## Probable ketoamine kinase YniA (yniA) in Escherichia coli [P77739]

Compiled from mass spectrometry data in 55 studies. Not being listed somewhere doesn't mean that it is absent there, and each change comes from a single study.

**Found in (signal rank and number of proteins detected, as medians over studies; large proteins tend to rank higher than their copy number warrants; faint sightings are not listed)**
  cultured cells (Escherichia coli with Escherichia phage hildybeyeler): #460 of 2400 (1 study)
  cultured cells (Escherichia coli with Piromyces finnis): #410 of 1600 (1 study)
  biofilm: #530 of 2100 (2 studies, 500 to 570)
  adhered cells: #510 of 1000 (1 study)
  cultured cells: #710 of 1800 (48 studies, middle half 570 to 910)
  cultured cells (Escherichia coli with Eggerthella lenta): #680 of 1300 (1 study)

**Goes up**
  Escherichia coli clinical strain B36 cells; human serum vs RPMI medium, 2 h: 1.5-fold (n=6)
  Escherichia coli clinical strain MS14387 cells; human serum vs RPMI medium, 2 h: 1.8-fold (n=6)
  Escherichia coli K-12 DH5α cells grown in M9LB medium; early stationary phase vs exponential phase: 2.2-fold (n=3)
  OOPS interphase (protein-RNA adducts) from UV-cross-linked Escherichia coli K-12 DH5α cells grown in M9LB medium; early stationary phase vs exponential phase: 2-fold (n=3)
  Escherichia coli BW25113 cells grown anaerobically in LB with nitrate; mnmA deletion vs wild type: 1.6-fold (n=3)
  Escherichia coli BW25113 cells grown in M9 minimal medium; argR deletion vs wild type, both in glucose plus casamino acids: 1.7-fold (n=3)
  soluble fraction of E. coli delta metC cells grown in minimal medium to stationary phase; Resc4 expression vs natural metC expression: 1.7-fold (n=3)

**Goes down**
  Escherichia coli W3110 Δrha cells carrying a rhamnose-inducible expression vector, grown in LB; periplasmic hGH production (DsbA signal peptide) vs empty vector: 1.9-fold (n=3)
  Escherichia coli W3110 Δrha cells carrying a rhamnose-inducible expression vector, grown in LB; periplasmic hGH production (PhoA signal peptide) vs empty vector: 2.7-fold (n=3)
  uropathogenic Escherichia coli CFT073 cells grown in MOPS glucose minimal medium; aerobic vs anaerobic growth, wild type: 1.6-fold (n=3)
  Escherichia coli K-12 MG1655 cells grown in MOPS glucose minimal medium; aerobic vs anaerobic growth, wild type: 2.5-fold (n=3)
  Escherichia coli K-12 cells growing in LB; 90 min outgrowth vs stationary phase (0 min): 7.7-fold (n=2)
  Escherichia coli MG1655 cultures grown to mid-log phase; relA spoT double mutant vs wild type: 5.8-fold (n=3)
  Escherichia coli K-12 DH5α cells grown in M9LB medium; exponential phase vs lag phase: 1.6-fold (n=3)
  Escherichia coli K-12 MG1655 cells grown in Gutnick minimal medium and nitrogen-starved for 24 h; sdsR deletion vs wild type: 1.6-fold (n=3)
  Escherichia coli K-12 MG1655 cells grown in Gutnick minimal medium and nitrogen-starved for 24 h; hfq deletion vs wild type: 2.8-fold (n=3)
  Escherichia coli K-12 cultures; reduced CM-AMP1 (sub-lethal) vs untreated: 1.9-fold (n=5)
  Escherichia coli ATCC 25922 grown to early stationary phase in Mueller-Hinton broth; nitroxoline-resistant mutant M10 vs wild type: 2.8-fold (n=4)
  Escherichia coli K-12 MG1655 cultures; lon E240K suppressor vs rnpA49 parent, both at 40 C: 1.4-fold (n=2)
  Escherichia coli BW25113 cells grown anaerobically in LB with nitrate; 2,2'-dipyridyl (iron chelation) vs no chelator, in tusA deletion: 2.5-fold (n=3)
  Escherichia coli ATCC 25922 cells grown in LB to early stationary phase; corramycin (0.125x MIC) vs DMSO: 3.4-fold (n=4)
  Escherichia coli BW25113 cells grown in M9 minimal medium; glucose plus casamino acids vs glucose only, wild type: 3.1-fold (n=3)
  Escherichia coli BW25113 cells grown in M9 minimal medium; glucose plus casamino acids vs glucose only, argR deletion: 2.3-fold (n=3)
  Escherichia coli cells grown in M9 minimal medium; glucose plus casamino acids vs glucose only, strain LY177: 4.4-fold (n=3)

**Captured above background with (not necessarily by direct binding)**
  probe-labelled proteins enriched from live Escherichia coli K12 ΔpdxJ cells; PL5 probe enrichment vs DMSO: 2.7-fold (n=3)
  probe-labelled proteins enriched from live Escherichia coli K12 ΔpdxJ cells; PL8 probe enrichment vs DMSO: 2.2-fold (n=3)
  probe-labelled proteins enriched from live Escherichia coli K12 ΔpdxJ cells; PL10 probe enrichment vs DMSO: 15-fold (n=3)
  soluble lysate of Escherichia coli on Ni-NTA columns; Resc4 pull-down vs column without bait: quantified only in Resc4 bait (n=2)

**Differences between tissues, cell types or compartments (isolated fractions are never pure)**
  Escherichia coli cultured cells; outer membrane vesicles vs parent whole bacteria: 25-fold higher (n=3)